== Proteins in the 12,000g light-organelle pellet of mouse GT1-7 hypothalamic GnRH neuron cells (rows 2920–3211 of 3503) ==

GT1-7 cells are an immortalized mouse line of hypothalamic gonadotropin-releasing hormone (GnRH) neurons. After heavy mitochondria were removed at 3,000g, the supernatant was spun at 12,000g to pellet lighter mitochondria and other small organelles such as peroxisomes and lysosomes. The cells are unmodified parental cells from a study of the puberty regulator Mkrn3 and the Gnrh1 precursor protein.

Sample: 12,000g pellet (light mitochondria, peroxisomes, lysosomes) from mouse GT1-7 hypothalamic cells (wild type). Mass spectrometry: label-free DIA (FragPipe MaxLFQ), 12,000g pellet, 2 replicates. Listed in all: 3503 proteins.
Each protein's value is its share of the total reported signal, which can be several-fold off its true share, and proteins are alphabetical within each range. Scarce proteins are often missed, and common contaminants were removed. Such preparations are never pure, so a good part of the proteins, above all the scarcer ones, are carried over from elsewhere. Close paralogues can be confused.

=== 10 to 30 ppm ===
Abracl; Acad8: annotated in: mitochondrion; Acsf2: annotated in: mitochondrion; Agap1: annotated in: cytoplasm; Agrn: annotated in: synapse and cell membrane; Akap9: annotated in: Golgi and cytoplasm; Akr7a2: annotated in: mitochondrion and Golgi; Akt2: annotated in: cytoplasm and nucleus; Aldh9a1: annotated in: cytoplasm and cytosol; Alg14: annotated in: endoplasmic reticulum; Amdhd2; Ampd3; Ankib1.
Ankrd13a: annotated in: cell membrane and late endosome; Ankrd40; Anp32a: annotated in: nucleus and cytoplasm; Apex1: annotated in: nucleus and nucleolus; Arap1: annotated in: cytoplasm and Golgi; Arhgap5: annotated in: cytoplasm and cell membrane; Arl6: annotated in: cell projection and cilium membrane; Armc8: annotated in: nucleus and cytoplasm; Armcx1: annotated in: mitochondrion; Asf1b: annotated in: nucleus and cytoplasm; Atg16l1: annotated in: cytoplasm and preautophagosomal structure membrane; Atp2b4: annotated in: membrane and cell projection; Auh: annotated in: mitochondrion.
Aurka: annotated in: cytoplasm and cytoskeleton; Bcas3: annotated in: nucleus and cytoplasm; Bclaf1: annotated in: cytoplasm and nucleus; Blmh: annotated in: cytoplasm and cytoplasmic granule; Bloc1s3: annotated in: cytoplasm; Bphl: annotated in: mitochondrion; Bzw2: annotated in: cytoplasm; Carmil1: annotated in: cytoplasm and cytoskeleton; Cbx5: annotated in: nucleus and chromosome; Cc2d1a: annotated in: cytoplasm and nucleus; Ccdc90b: annotated in: mitochondrion; Ccpg1: annotated in: cytoplasmic granule membrane; Cdc23.
Cdc5l: annotated in: nucleus and cytoplasm; Cds2: annotated in: endoplasmic reticulum; Cep97: annotated in: cytoplasm and cytoskeleton; Cers1: annotated in: endoplasmic reticulum; Cetn2: annotated in: cytoplasm and cytoskeleton; Cggbp1: annotated in: nucleus; Cgn: annotated in: cell junction and tight junction; Chaf1a: annotated in: nucleus; Chaf1b: annotated in: nucleus and cytoplasm; Chd1: annotated in: nucleus and cytoplasm; Chm: annotated in: cytoplasm and cytosol; Chtf18: annotated in: nucleus; Clasp2: annotated in: cytoplasm and cytoskeleton.
Clip1: annotated in: cytoplasm and cytoskeleton; Clip2: annotated in: cytoplasm and cytoskeleton; Clptm1l: annotated in: endoplasmic reticulum; Cnnm2: annotated in: cell membrane; Cnot1: annotated in: cytoplasm and p-body; Cnot10: annotated in: cytoplasm and nucleus; Cog7: annotated in: Golgi; Cpsf3: annotated in: nucleus; Csnk1a1: annotated in: cytoplasm and cytoskeleton; Ctdsp1: annotated in: nucleus; Cuta; Dip2b: annotated in: cell projection and dendrite; Dkc1: annotated in: nucleus and nucleolus.
Dlgap4: annotated in: membrane; Dmxl2: annotated in: cytoplasmic vesicle and secretory vesicle; Dnajb14: annotated in: endoplasmic reticulum and nucleus; Dtna: annotated in: cytoplasm and synapse; Eef1a2: annotated in: endoplasmic reticulum; Eif4e2: annotated in: cytoplasm and p-body; Elmo2: annotated in: cytoplasm and cytosol; Elp4: annotated in: cytoplasm and nucleus; Enc1: annotated in: nucleus and cytoplasm; Ephb2: annotated in: cell membrane and cell projection; Etv6: annotated in: nucleus; Fam114a2; Fam20b: annotated in: Golgi.
Fastkd2: annotated in: mitochondrion; Fastkd5: annotated in: mitochondrion; Fdps: annotated in: cytoplasm; Flvcr1: annotated in: cell membrane and mitochondrion; Frg1: annotated in: nucleus and cajal body; Gclc; Gigyf1; Gins2: annotated in: nucleus and chromosome; Gnpnat1: annotated in: Golgi and endosome membrane; Gorasp2: annotated in: Golgi and endoplasmic reticulum; Gpn1: annotated in: cytoplasm and nucleus; Gprasp1: annotated in: cytoplasm; Grb2: annotated in: nucleus and cytoplasm.
Grpel2: annotated in: mitochondrion; Gtf2f2: annotated in: nucleus; Gtpbp6; Gxylt1: annotated in: membrane; H2bc9: annotated in: nucleus and chromosome; H6pd: annotated in: endoplasmic reticulum; Haus7: annotated in: cytoplasm and cytoskeleton; Hmgb3: annotated in: nucleus and chromosome; Hnrnpul2: annotated in: nucleus; Hpcal1: annotated in: membrane; Hpf1: annotated in: chromosome and nucleus; Ifi35: annotated in: cytoplasm and nucleus; Ift20: annotated in: Golgi and cytoplasm.
Ikbkb: annotated in: cytoplasm and nucleus; Il10rb: annotated in: membrane; Ilkap: annotated in: cytoplasm; Inpp5f: annotated in: membrane and clathrin-coated pit; Irag1: annotated in: membrane and cytoplasm; Isg15: annotated in: cytoplasm and secreted; Islr: annotated in: secreted; Itpr1: annotated in: endoplasmic reticulum and cytoplasmic vesicle; Itsn2: annotated in: cytoplasm; Ivd: annotated in: mitochondrion; Katnal1: annotated in: cytoplasm and cytoskeleton; Kct2: annotated in: membrane; Kdm1a: annotated in: nucleus and chromosome.
Kif2c: annotated in: cytoplasm and cytoskeleton; Kif4: annotated in: nucleus and chromosome; Larp7: annotated in: nucleus and nucleoplasm; Lars2: annotated in: mitochondrion; Letmd1: annotated in: mitochondrion and nucleus; Lman2l: annotated in: endoplasmic reticulum and Golgi; Lmbrd2: annotated in: cell membrane; Lpgat1: annotated in: endoplasmic reticulum; Lrch3: annotated in: cytoplasm; Lrp6: annotated in: cell membrane and endoplasmic reticulum; Lrrc1: annotated in: cytoplasm and membrane; Luc7l; Lyplal1: annotated in: cytoplasm and cytosol.
Lztfl1: annotated in: cytoplasm; Lzts2: annotated in: cytoplasm and cytoskeleton; Macrod1: annotated in: nucleus; Magi1: annotated in: cytoplasm and cell membrane; Man2a2: annotated in: Golgi; Map4k2: annotated in: cytoplasm and basolateral cell membrane; Mapk8: annotated in: cytoplasm and nucleus; Mcts1: annotated in: cytoplasm; Mios: annotated in: lysosome; Mki67: annotated in: chromosome and nucleus; Mlst8: annotated in: lysosome and cytoplasm; Mrfap1: annotated in: nucleus and cytoplasm; Mrps10: annotated in: mitochondrion.
Mrps15: annotated in: mitochondrion; Mtcl2: annotated in: secreted and cytoplasm; Mtif3: annotated in: mitochondrion; Mybbp1a: annotated in: nucleus and nucleolus; Mycbp: annotated in: cytoplasm and nucleus; Myo19: annotated in: mitochondrion and cytoplasm; Naaa: annotated in: lysosome and membrane; Nampt: annotated in: nucleus and cytoplasm; Naxe: annotated in: mitochondrion and secreted; Nbr1: annotated in: cytoplasm and cytoplasmic vesicle; Ndufaf3: annotated in: nucleus and mitochondrion; Ndufaf6: annotated in: mitochondrion; Nedd1: annotated in: cytoplasm and cytoskeleton.
Nkiras2: annotated in: cytoplasm; Nln: annotated in: mitochondrion and cytoplasm; Nr3c1: annotated in: cytoplasm and nucleus; Nsun2: annotated in: nucleus and nucleolus; Nt5c: annotated in: cytoplasm; Ntn1: annotated in: secreted and cytoplasm; Nub1: annotated in: nucleus; Nudt5: annotated in: nucleus; Numa1: annotated in: nucleus and nucleoplasm; Nup107: annotated in: nucleus and nuclear pore complex; Nup133: annotated in: nucleus and nuclear pore complex; Nup88: annotated in: nucleus and nuclear pore complex; Osbpl3: annotated in: endoplasmic reticulum and cytoplasm.
Osgep: annotated in: cytoplasm and nucleus; Otud6b; Pabpn1: annotated in: cytoplasm and nucleus; Pard3: annotated in: cytoplasm and endomembrane system; Pcyox1l: annotated in: secreted; Pdcl: annotated in: cell projection and cilium; Pde12: annotated in: mitochondrion; Pef1: annotated in: cytoplasm and endoplasmic reticulum; Pfdn5: annotated in: nucleus; Pgm1: annotated in: cytoplasm; Pgpep1: annotated in: cytoplasm; Pigb: annotated in: endoplasmic reticulum; Pitpnm1: annotated in: cytoplasm and Golgi.
Pkp4: annotated in: cell junction and desmosome; Plbd2: annotated in: lysosome; Plk1: annotated in: nucleus and chromosome; Pltp: annotated in: secreted and nucleus; Pmvk: annotated in: cytoplasm and cytosol; Poldip3: annotated in: nucleus and cytoplasm; Pole2: annotated in: nucleus; Pole3: annotated in: nucleus; Polr1c: annotated in: nucleus and cytoplasm; Polr2c: annotated in: nucleus; Pomgnt1: annotated in: Golgi; Pomt1: annotated in: endoplasmic reticulum; Postn: annotated in: Golgi and secreted.
Ppp1r12b: annotated in: cytoplasm and cytoskeleton; Ppp1r9b: annotated in: cytoplasm and cytoskeleton; Ppp2r5e: annotated in: cytoplasm; Ppp4r1; Ppp5c: annotated in: nucleus and cytoplasm; Pqbp1: annotated in: nucleus and cytoplasmic granule; Prepl: annotated in: cytoplasm and cytosol; Prkab1; Psmg1: annotated in: cytoplasm and endoplasmic reticulum; Psmg4; Ptcd3: annotated in: mitochondrion; Pten: annotated in: cytoplasm and nucleus; Ptgr1: annotated in: cytoplasm.
UPF0449 protein C19orf25 homolog (Q9D7E4); Racgap1: annotated in: nucleus and cytoplasm; Rbm14: annotated in: nucleus and nucleolus; Rela: annotated in: nucleus and cytoplasm; Rilpl1: annotated in: cytoplasm and cytosol; Rnaseh2a: annotated in: nucleus; Rpp25l: annotated in: nucleus; Rrp9: annotated in: nucleus and nucleolus; Rtn4rl2: annotated in: cell membrane and membrane raft; Rwdd1; Samd4a: annotated in: cytoplasm and cell projection; Sars2: annotated in: mitochondrion; Scn1a: annotated in: cell membrane.
Sec13: annotated in: cytoplasmic vesicle and copii-coated vesicle membrane; Sec16a: annotated in: endoplasmic reticulum and Golgi; Sf3a2: annotated in: nucleus; Sf3b6: annotated in: nucleus; Sfxn2: annotated in: mitochondrion; Sh3pxd2b: annotated in: cytoplasm and cell projection; Skic2: annotated in: nucleus and cytoplasm; Slc2a4: annotated in: cell membrane and endomembrane system; Slc41a3: annotated in: mitochondrion; Smarca5: annotated in: nucleus and chromosome; Smim20: annotated in: mitochondrion and secreted; Smu1: annotated in: cytoplasm and nucleus; Snap29: annotated in: cytoplasm and Golgi.
Snapin: annotated in: membrane and cytoplasm; Snrnp70: annotated in: nucleus and nucleoplasm; Snrpg: annotated in: cytoplasm and cytosol; Snx33: annotated in: cytoplasm and cytosol; Sord: annotated in: mitochondrion and cell projection; Speg: annotated in: nucleus; Srd5a3: annotated in: endoplasmic reticulum; Srrm1: annotated in: nucleus; Srrm2: annotated in: nucleus; Srsf10: annotated in: nucleus; St3gal5: annotated in: Golgi; Stambp: annotated in: nucleus and membrane; Stk10: annotated in: cell membrane.
Stk25: annotated in: cytoplasm and Golgi; Strn4: annotated in: cytoplasm and membrane; Supv3l1: annotated in: nucleus and mitochondrion; Syn1: annotated in: synapse and Golgi; Tbc1d17: annotated in: cytoplasmic vesicle and autophagosome; Tbc1d20: annotated in: membrane; Tbc1d24: annotated in: cell membrane and cytoplasm; Tbcb: annotated in: cytoplasm and cytoskeleton; Tbce: annotated in: cytoplasm and cytoskeleton; Tctn2: annotated in: membrane and cytoplasm; Tia1: annotated in: nucleus and cytoplasm; Tle3: annotated in: nucleus; Tma7.
Tmem167a: annotated in: Golgi; Tmtc1: annotated in: membrane and endoplasmic reticulum; Tor1a: annotated in: endoplasmic reticulum and nucleus; Tpr: annotated in: nucleus and nuclear pore complex; Tradd: annotated in: nucleus and cytoplasm; Trappc1: annotated in: Golgi and endoplasmic reticulum; Trim33: annotated in: nucleus; Trim56: annotated in: cytoplasm; Trmt1l: annotated in: nucleus and nucleolus; Tssc4: annotated in: nucleus and cytoplasm; Tubgcp3: annotated in: cytoplasm and cytoskeleton; Twf2: annotated in: cytoplasm and cytoskeleton; Txndc16: annotated in: secreted and endoplasmic reticulum.
Uba5: annotated in: cytoplasm and nucleus; Ube2c; Ubtf: annotated in: nucleus and nucleolus; Ufsp2: annotated in: endoplasmic reticulum and cytoplasm; Unc119: annotated in: cytoplasm and cytoskeleton; Unc45a: annotated in: cytoplasm and perinuclear region; Usp15: annotated in: cytoplasm and nucleus; Uvrag: annotated in: late endosome and lysosome; Wbp11: annotated in: nucleus and cytoplasm; Wdr82: annotated in: nucleus and chromosome; Wnk1: annotated in: cytoplasm and nucleus; Xrcc5: annotated in: nucleus and nucleolus; Xrcc6: annotated in: nucleus and chromosome.
Xxylt1: annotated in: endoplasmic reticulum; Yap1: annotated in: cytoplasm and nucleus; Zfyve27: annotated in: recycling endosome membrane and endoplasmic reticulum; Znf622: annotated in: cytoplasm and nucleus.

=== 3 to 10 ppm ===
Aarsd1: annotated in: cytoplasm; Hmbs: annotated in: cytoplasm and cytosol.